**SPAP7G5.06 – Uncharacterized amino-acid permease P7G5.06, Schizosaccharomyces pombe**

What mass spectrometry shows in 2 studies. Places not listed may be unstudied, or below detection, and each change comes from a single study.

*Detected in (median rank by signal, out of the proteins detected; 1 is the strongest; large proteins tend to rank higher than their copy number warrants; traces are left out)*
- cultured cells	#1500 of 2400 (1 study)

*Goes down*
- thiamine (3 h, slp1 repression) vs no thiamine (3 h) — fission yeast p41-nmt1:slp1 cells grown in EMM — 1.9× (n=4)
- phosphate-free medium for 8 h vs before starvation — Schizosaccharomyces pombe whole-cell lysates — 1.7×
- phosphate-free medium for 12 h vs before starvation — Schizosaccharomyces pombe whole-cell lysates — 2.2×
- phosphate-free medium for 24 h vs before starvation — Schizosaccharomyces pombe whole-cell lysates — 2.9×